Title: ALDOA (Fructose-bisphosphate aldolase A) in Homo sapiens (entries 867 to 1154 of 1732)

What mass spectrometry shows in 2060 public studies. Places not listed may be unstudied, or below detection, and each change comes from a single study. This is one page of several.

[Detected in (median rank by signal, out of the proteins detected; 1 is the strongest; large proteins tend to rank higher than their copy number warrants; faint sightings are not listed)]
• inner foreskin; rank 78 of 580 (1 study)
• tubulointerstitium; rank 120 of 1300 (1 study)
• bile duct; rank 170 of 2800 (2 studies, 92 to 250)
• vestibular schwannoma; rank 77 of 530 (1 study)
• cerebellar white matter; rank 100 of 890 (1 study)
• 1321N1 cells; rank 350 of 11000 (1 study)
• breast lobules; rank 100 of 900 (1 study)
• outer foreskin; rank 83 of 600 (1 study)
• Purkinje cells; rank 200 of 3400 (1 study)
• cortex-derived Silk-Ovarioids; rank 82 of 580 (1 study)
• epidermis; rank 130 of 1400 (6 studies, 48 to 200)
• saliva; rank 79 of 520 (17 studies, middle half 70 to 100)
• craniopharyngioma; rank 210 of 3600 (1 study)
• ACH-3P cells; rank 180 of 2600 (1 study)
• hippocampal graft (Homo sapiens with Mus musculus); rank 320 of 7600 (1 study)
• lymph node perfusate; rank 140 of 1500 (1 study)
• ventricular zone; rank 190 of 2600 (1 study)
• trigeminal ganglion; rank 180 of 2300 (1 study)
• inner limiting membrane; rank 96 of 670 (1 study)
• intervertebral disc (Homo sapiens with Mycobacterium tuberculosis); rank 140 of 1400 (1 study)
• appendix; rank 170 of 2000 (1 study)
• peripheral nerve; rank 80 of 450 (1 study)
• umbilical artery; rank 85 of 500 (1 study)
• kidney cortex; rank 220 of 3100 (3 studies, 69 to 230)
• jaw bone; rank 55 of 190 (1 study)
• dorsal subventricular zone; rank 120 of 770 (1 study)
• LS180 cells; rank 430 of 11000 (1 study)
• abdominal aorta; rank 100 of 600 (1 study)
• 1411H cells; rank 190 of 2100 (1 study)
• hepatocyte-like cells; rank 240 of 3300 (1 study)
• epidermis of skin equivalent; rank 260 of 3700 (1 study)
• mesenchymal stem cells; rank 300 of 4800 (4 studies, 9 to 1800)
• skull; rank 280 of 4200 (2 studies, 170 to 390)
• liver spheroids; rank 260 of 3700 (2 studies, 160 to 360)
• cortical plate; rank 220 of 2600 (1 study)
• mammary gland; rank 130 of 950 (1 study)
• surgical drain fluid; rank 180 of 1700 (1 study)
• inner annulus fibrosus; rank 140 of 970 (1 study)
• mitral valve; rank 200 of 1900 (2 studies, 140 to 260)
• lateral ganglionic eminence; rank 130 of 770 (1 study)
• cerebral thrombus; rank 110 of 530 (1 study)
• bile; rank 210 of 2000 (2 studies, 160 to 260)
• kidney perfusate; rank 85 of 310 (1 study)
• lung fibroblasts on scaffold; rank 96 of 390 (1 study)
• K029A cells; rank 400 of 6600 (1 study)
• nucleus pulposus; rank 140 of 830 (1 study)
• small intestine epithelium; rank 150 of 890 (1 study)
• chorionic villi; rank 170 of 1100 (2 studies, 87 to 250)
• medial ganglionic eminence; rank 140 of 760 (1 study)
• NP/inner annulus fibrosus; rank 160 of 990 (1 study)
• lymph; rank 82 of 250 (1 study)
• striatum; rank 150 of 840 (1 study)
• duodenum; rank 190 of 1300 (2 studies)
• exhaled breath condensate (Homo sapiens with Mycobacterium tuberculosis); rank 82 of 240 (1 study)
• CHP-212 cells; rank 230 of 1900 (1 study)
• liver; rank 370 of 4700 (20 studies, middle half 320 to 630)
• intracellular in epithelial cells (Pseudomonas aeruginosa with Homo sapiens); rank 350 of 4200 (1 study)
• vitreous humor; rank 130 of 560 (3 studies, 110 to 390)
• articular cartilage; rank 140 of 630 (3 studies, 67 to 360)
• fibroblasts (Homo sapiens with Human betaherpesvirus 5); rank 470 of 6900 (1 study)
• OSU-CLL cells; rank 160 of 840 (1 study)
• wound fluid; rank 160 of 750 (1 study)
• vertebra bone marrow; rank 450 of 5400 (1 study)
• amniotic fluid cells; rank 250 of 1800 (3 studies, 59 to 290)
• HBLAK cells; rank 300 of 2400 (1 study)
• primary hepatocytes; rank 450 of 4900 (3 studies, 310 to 480)
• intracranial artery; rank 130 of 420 (1 study)
• follicular fluid; rank 200 of 980 (1 study)
• low-grade serous ovarian cancer cells; rank 390 of 3400 (1 study)
• intervertebral disc; rank 250 of 1400 (1 study)
• synovial fluid; rank 140 of 400 (2 studies, 120 to 160)
• cerebrospinal fluid; rank 190 of 720 (32 studies, middle half 140 to 250)
• occipital artery; rank 500 of 4200 (1 study)
• vertebral bone; rank 150 of 360 (1 study)
• seminal plasma; rank 94 of 140 (1 study)
• bone marrow-derived mesenchymal stromal cells; rank 200 of 650 (1 study)
• hepatocyte spheroids; rank 450 of 3200 (3 studies, 400 to 460)
• lens capsule; rank 210 of 680 (2 studies, 72 to 350)
• skeletal muscle interstitial fluid; rank 160 of 380 (1 study)
• peritoneum; rank 150 of 320 (1 study)
• N/TERT-1 keratinocytes; rank 690 of 6900 (1 study)
• infected red blood cells (Plasmodium falciparum with Homo sapiens); rank 360 of 1900 (1 study)
• mammary xenograft tumor (Homo sapiens with Mus musculus); rank 820 of 8100 (1 study)
• skin epidermis; rank 140 of 240 (1 study)
• feces (microbial community with Homo sapiens); rank 520 of 3000 (1 study)
• urine; rank 320 of 1100 (11 studies, middle half 190 to 500)
• aqueous humor; rank 270 of 740 (6 studies, 220 to 340)
• exhaled breath condensate; rank 170 of 270 (1 study)
• blood serum; rank 230 of 450 (11 studies, middle half 220 to 250)
• blood plasma; rank 250 of 510 (20 studies, middle half 220 to 340)
• temporal artery; rank 740 of 4200 (1 study)
• hair shaft; rank 240 of 440 (1 study)
• stool; rank 240 of 370 (1 study)
• DAOY cells; rank 980 of 5900 (2 studies, 110 to 1900)
• hepatocytes; rank 880 of 3500 (7 studies, 360 to 1100)

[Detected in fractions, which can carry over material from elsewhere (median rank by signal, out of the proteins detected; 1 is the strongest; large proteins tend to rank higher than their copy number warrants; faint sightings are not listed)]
• LoVo cells, culture medium; rank 2 of 2100 (1 study)
• frontal cortex, aggregate-depleted supernatant; rank 5 of 1500 (1 study)
• HT-29 cells, culture medium; rank 6 of 2200 (1 study)
• U937 cells, culture medium; rank 6 of 2100 (1 study)
• pancreatic cancer cells, culture medium; rank 5 of 1300 (1 study)
• LS1034 cells, culture medium; rank 11 of 5700 (1 study)
• RKO cells, culture medium; rank 7 of 2200 (1 study)
• pancreatic stellate cells, culture medium; rank 7 of 2100 (1 study)
• HCT116 cells, culture medium; rank 8 of 2400 (2 studies, 4 to 11)
• breast cancer cell lines, culture medium; rank 6 of 1500 (1 study)
• ARPE-19 cells, early endosomes; rank 8 of 2600 (1 study)
• pancreatic ductal adenocarcinoma cells, secretome; rank 9 of 3100 (1 study)
• 3D bone model, culture medium; rank 8 of 2300 (1 study)
• Brodmann area 39 cortex, sarkosyl-insoluble fraction; rank 6 of 1200 (1 study)
• JEG-3 cells, extracellular vesicles (Homo sapiens with Zika virus); rank 7 of 1600 (1 study)
• retina, lysis buffer extract; rank 12 of 4400 (1 study)
• HEK293 cells, soluble fraction; rank 13 of 4300 (1 study)
• THP-1 cells, culture medium; rank 9 of 2000 (1 study)
• brain, total lysate; rank 7 of 1100 (1 study)
• K562 cells, NP-40-soluble fraction; rank 16 of 5400 (1 study)
• N/TERT keratinocytes, culture medium; rank 6 of 740 (1 study)
• MEG-01 cells, secretome; rank 11 of 2300 (1 study)
• COLO 205 cells, culture medium; rank 11 of 2200 (1 study)
• myotubes, culture medium; rank 12 of 2500 (1 study)
• 1411H cells, culture medium; rank 8 of 990 (1 study)
• THP-1 macrophages, culture medium; rank 8 of 970 (3 studies, 5 to 13)
• PLB-985 cells, extracellular vesicles; rank 10 of 1500 (1 study)
• hippocampus, lysis buffer extract; rank 17 of 4300 (1 study)
• prostate cancer cells, culture medium; rank 16 of 3600 (2 studies, 6 to 26)
• PLB-985 cells, extracellular vesicles (Homo sapiens with Aspergillus fumigatus); rank 11 of 1500 (1 study)
• glioblastoma cells, culture medium; rank 14 of 2300 (2 studies, 5 to 23)
• seminal plasma, extracellular vesicles; rank 14 of 2200 (1 study)
• engineered vascular tissue, soluble extract; rank 27 of 8100 (1 study)
• HCC4006 cells, culture medium; rank 9 of 850 (1 study)
• MDA-MB-231 cells, cytosol; rank 20 of 4200 (1 study)
• brain, extracellular matrix; rank 11 of 1200 (1 study)
• MCF7 cells, cytosol; rank 9 of 810 (1 study)
• pancreatic cancer stem cells, culture medium; rank 12 of 1400 (1 study)
• IMR-90 cells, soluble fraction; rank 27 of 7100 (1 study)
• hippocampus, RIPA buffer extract; rank 21 of 4200 (1 study)
• retina, RIPA buffer extract; rank 22 of 4600 (1 study)
• lung cancer cell lines, culture medium; rank 21 of 4100 (1 study)
• SW480 cells, culture medium; rank 20 of 3700 (2 studies, 12 to 28)
• A549 cells, early endosomes (Homo sapiens with Influenza A virus); rank 29 of 7400 (1 study)
• HUVEC, culture medium; rank 19 of 3100 (1 study)
• HS-5 cells, culture medium; rank 15 of 1900 (1 study)
• NBL-S cells, plasma membrane; rank 24 of 4800 (1 study)
• A549 cells, culture medium; rank 18 of 2900 (2 studies, 12 to 25)
• induced pluripotent stem cells, culture medium; rank 14 of 1600 (1 study)
• HCT116 cells, cytoplasm; rank 20 of 3000 (2 studies, 16 to 23)
• HPDE cells, culture medium; rank 16 of 2000 (1 study)
• white matter, extracellular vesicles; rank 22 of 3500 (1 study)
• A549 cells, late endosomes (Homo sapiens with Influenza A virus); rank 32 of 7200 (1 study)
• MIA PaCa-2 cells, soluble fraction; rank 17 of 2000 (1 study)
• frontal cortex, high-speed pellet; rank 13 of 1100 (1 study)
• MIA PaCa-2 cells, culture medium; rank 20 of 2500 (3 studies, 13 to 66)
• JEG-3 cells, extracellular vesicles; rank 16 of 1600 (1 study)
• apoptotic bodies, extracellular vesicles; rank 19 of 2200 (1 study)
• HT-29 cells, extracellular vesicles; rank 20 of 2300 (1 study)
• brain, extracellular vesicles; rank 21 of 2400 (2 studies, 10 to 32)
• Caco-2 cells, culture medium; rank 20 of 2100 (2 studies, 9 to 30)
• fibroblasts, organelles; rank 35 of 6700 (1 study)
• SUIT-2 cells, culture medium; rank 19 of 1900 (1 study)
• A431 cells, culture medium; rank 15 of 1100 (1 study)
• tumoroids, culture medium; rank 13 of 760 (1 study)
• WI-26 fibroblasts, culture medium; rank 21 of 2000 (1 study)
• 16HBE14o- cells, extracellular vesicles; rank 14 of 830 (1 study)
• MDA-MB-468 cells, culture medium; rank 24 of 2400 (1 study)
• fibroblasts, organelles (Homo sapiens with Murine respirovirus); rank 40 of 6700 (1 study)
• ARPE-19 cells, late endosomes; rank 24 of 2400 (1 study)
• LN-308 cells, culture medium; rank 16 of 1100 (1 study)
• bronchial epithelial cells, mucus; rank 31 of 4000 (1 study)
• LoVo cells, extracellular vesicles; rank 22 of 2000 (1 study)
• Huh7 cells, culture medium; rank 19 of 1400 (1 study)
• nasal epithelial cells, mucus; rank 32 of 4000 (1 study)
• neutrophils, cytosol; rank 16 of 980 (2 studies, 12 to 20)
• BLaER1 cells, chromatin; rank 37 of 4800 (1 study)
• MCF-7 cells, culture medium; rank 13 of 580 (1 study)
• skeletal muscle, mitochondria-enriched fraction; rank 18 of 1100 (1 study)
• SiHa cells, cytoplasm; rank 26 of 2200 (1 study)
• circulating angiogenic cells, culture medium; rank 19 of 1100 (1 study)
• Ewing sarcoma xenograft tumors, plasma membrane (Homo sapiens with Mus musculus); rank 25 of 1800 (1 study)
• MOLM-14 cells, extracellular vesicles; rank 31 of 2800 (1 study)
• H1299 cells, extracellular vesicles; rank 15 of 640 (1 study)
• KM12L4a cells, culture medium; rank 31 of 2700 (1 study)
• DiFi cells, supermeres; rank 20 of 1100 (2 studies, 4 to 35)
• SW480 cells, extracellular vesicles; rank 24 of 1600 (2 studies, 22 to 26)
• colorectal cancer cell lines, culture medium; rank 38 of 4100 (1 study)
• HEK293 cells, mitochondria; rank 32 of 2900 (7 studies, 8 to 350)
• angular gyrus, Sarkosyl-soluble fraction; rank 38 of 4000 (1 study)
• iPSC-derived astrocytes, extracellular vesicles (Homo sapiens with JC polyomavirus); rank 37 of 3600 (1 study)
• monocyte-derived macrophages, culture medium; rank 19 of 930 (1 study)
• OMM2.5 cells, extracellular vesicles; rank 25 of 1600 (1 study)
• BxPC-3 cells, culture medium; rank 33 of 2600 (1 study)
• brain microvascular endothelial cells, culture medium; rank 27 of 1700 (1 study)
• HaCaT cells, culture medium; rank 22 of 1100 (3 studies, 19 to 23)
• iPSC-derived astrocytes, extracellular vesicles; rank 40 of 3600 (1 study)
• Man-13 embryonic stem cells, culture medium; rank 32 of 2300 (1 study)
• U937-derived macrophages, culture medium; rank 9 of 180 (1 study)
• HL-60 cells, SMA-resistant membranes; rank 25 of 1400 (1 study)
• prefrontal cortex, large extracellular vesicles; rank 22 of 1100 (1 study)
• pancreatic cells, culture medium; rank 13 of 370 (1 study)
• red blood cells, membranes; rank 19 of 770 (2 studies, 16 to 22)
• U-87 MG cells, extracellular vesicles; rank 10 of 210 (1 study)
• HEK293T cells, lysosomes; rank 36 of 2700 (1 study)
• HEK293F cells, cytosol; rank 37 of 2900 (1 study)
• AC16 cells, extracellular vesicles; rank 31 of 2000 (1 study)
• BEAS-2B cells, cytoplasm; rank 43 of 3800 (1 study)
• KG-1a cells, SMA-resistant membranes; rank 36 of 2700 (1 study)
• amniotic epithelial cells, culture medium; rank 21 of 890 (1 study)
• angular gyrus, sarkosyl-insoluble fraction; rank 61 of 7500 (1 study)
• HCC4018 cells, culture medium; rank 27 of 1500 (1 study)
• C-33 A cells, cytoplasm; rank 34 of 2300 (1 study)
• HEK293T cells, culture medium; rank 28 of 1600 (1 study)
• trophectoderm stem cells, extracellular vesicles; rank 34 of 2300 (1 study)
• BJ fibroblasts, protein aggregates; rank 28 of 1500 (1 study)
• PANC-1 cells, culture medium; rank 29 of 1600 (3 studies, 16 to 92)
• foreskin fibroblasts, cytoplasm; rank 56 of 5900 (1 study)
• IGR37 cells, insoluble secretome fraction; rank 15 of 420 (1 study)
• MCF-7 cells, extracellular vesicles; rank 28 of 1500 (6 studies, 17 to 160)
• AsPC-1 cells, culture medium; rank 27 of 1300 (1 study)
• SK-N-BE(2)-C cells, plasma membrane; rank 52 of 4900 (1 study)
• NGP cells, plasma membrane; rank 55 of 5500 (1 study)
• NLF cells, plasma membrane; rank 49 of 4300 (1 study)
• iPSC-derived astrocytes, culture medium; rank 42 of 3100 (1 study)
• dental pulp stem cells, culture medium; rank 37 of 2300 (1 study)
• red blood cells, membrane vesicles; rank 16 of 410 (1 study)
• platelets, secretome; rank 35 of 1900 (1 study)
• COLO 205 cells, extracellular vesicles; rank 37 of 2100 (1 study)
• U2OS cells, mitochondrial membranes; rank 49 of 3600 (1 study)
• HUVEC, extracellular matrix deposit; rank 34 of 1700 (1 study)
• pancreatic cancer cell lines, cell surface; rank 51 of 3600 (1 study)
• cerebral cortex, synaptoneurosomes; rank 63 of 5400 (1 study)
• middle frontal gyrus, membranes; rank 36 of 1700 (1 study)
• mesenchymal stromal cells, extracellular vesicles; rank 41 of 2200 (1 study)
• pancreatic cancer cell lines, culture medium; rank 48 of 2900 (2 studies, 27 to 69)
• HEK293 cells, culture medium; rank 38 of 1900 (2 studies, 35 to 42)
• HEK293T cells, microsomes; rank 71 of 6400 (1 study)
• fibroblasts, mitochondria-enriched membranes; rank 50 of 3100 (1 study)
• neuroblastoma xenograft, plasma membrane; rank 59 of 4300 (1 study)
• H3255 cells, culture medium; rank 27 of 840 (1 study)
• MDA-MB-231 cells, culture medium; rank 46 of 2300 (4 studies, 13 to 140)
• HD-MB03 cells, nucleus; rank 44 of 2200 (1 study)
• 16HBE14o- cells, microvesicles (Homo sapiens with Mycobacteroides abscessus); rank 64 of 4500 (1 study)
• H1975 cells, culture medium; rank 29 of 920 (2 studies, 25 to 33)
• HIPEC cells, extracellular vesicles (Homo sapiens with Human betaherpesvirus 5); rank 46 of 2300 (1 study)
• IMR-5 cells, plasma membrane; rank 65 of 4500 (1 study)
• Kelly cells, plasma membrane; rank 57 of 3400 (1 study)
• hTERT-RPE1 cells, culture medium; rank 23 of 540 (1 study)
• iPSC-derived cardiac fibroblast matrix, decellularized extracellular matrix; rank 75 of 5700 (1 study)
• HAP1 cells, mitochondria; rank 52 of 2700 (1 study)
• HIPEC cells, extracellular vesicles; rank 48 of 2200 (1 study)
• fibroblasts, nucleus (Homo sapiens with Murine respirovirus); rank 83 of 6600 (1 study)
• MDS-L cells, nucleus; rank 50 of 2400 (1 study)
• SU-DHL-5 cells, chromatin; rank 60 of 3400 (1 study)
• stem cells from human exfoliated deciduous teeth, culture medium; rank 48 of 2100 (1 study)
• Expi293F cells, extracellular vesicles; rank 56 of 2900 (1 study)
• iPSC-derived cardiomyocytes, culture medium; rank 41 of 1500 (1 study)
• amniotic mesenchymal stem cells, culture medium; rank 33 of 970 (1 study)
• HPDE H6c7 cells, culture medium; rank 24 of 510 (1 study)
• naive pluripotent stem cells, chromatin; rank 80 of 5600 (1 study)
• substantia nigra, neuromelanin granules; rank 45 of 1800 (1 study)
• HepG2 cells, culture medium; rank 36 of 1100 (1 study)
• PC-3 cells, extracellular vesicles; rank 34 of 1000 (3 studies, 21 to 38)
• vascular smooth muscle cells, extracellular vesicles; rank 52 of 2300 (2 studies, 44 to 60)
• KBM-7 cells, chromatin; rank 62 of 3200 (1 study)
• H1703 cells, culture medium; rank 36 of 1100 (1 study)
• LAPC-4 cells, extracellular vesicles; rank 82 of 5600 (1 study)
• iPSC-derived motor neurons, synaptosomes; rank 63 of 3300 (1 study)
• brain, sarkosyl-insoluble fraction; rank 55 of 2500 (1 study)
• fibroblasts, nucleus; rank 90 of 6600 (1 study)
• Caco-2 cells, extracellular vesicles; rank 46 of 1700 (1 study)
• PANC-1 cells, extracellular vesicles; rank 57 of 2500 (1 study)
• K562 cells, extracellular vesicles; rank 48 of 1700 (2 studies, 36 to 59)
• breast cancer bone metastatic cells, Dact1 condensates; rank 38 of 1100 (1 study)
• HCC4011 cells, culture medium; rank 34 of 850 (1 study)
• MCF7 cells, nucleus; rank 37 of 980 (1 study)
• MDA-MB-231 cells, sheddome supernatant; rank 54 of 2100 (1 study)
• CD8+ T cells, extracellular vesicles; rank 29 of 580 (1 study)
• K562 cells, lysosomes; rank 74 of 3700 (1 study)
• substantia nigra pars compacta, neuromelanin granules; rank 42 of 1200 (1 study)
• LNCaP cells, extracellular vesicles; rank 76 of 3800 (1 study)
• CD4+ T cells, extracellular vesicles; rank 39 of 1000 (1 study)
• MHCC97L cells, culture medium; rank 41 of 1100 (1 study)
• spinal cord, synaptoneurosomes; rank 92 of 5500 (1 study)
• umbilical vein endothelial cells, mitochondria (Homo sapiens with Acinetobacter baumannii); rank 63 of 2600 (1 study)
• HEK293F cells, cytoplasm; rank 95 of 5700 (1 study)
• adipocytes, culture medium; rank 50 of 1600 (1 study)
• H1650 cells, culture medium; rank 34 of 730 (1 study)
• substantia nigra, synaptosomes; rank 41 of 1100 (1 study)
• endothelial cells, soluble fraction; rank 29 of 530 (1 study)
• fetal cortex cerebroids, cellular CHAPS-soluble fraction; rank 66 of 2700 (1 study)
• MOLM-13 cells, mitochondria; rank 59 of 2100 (1 study)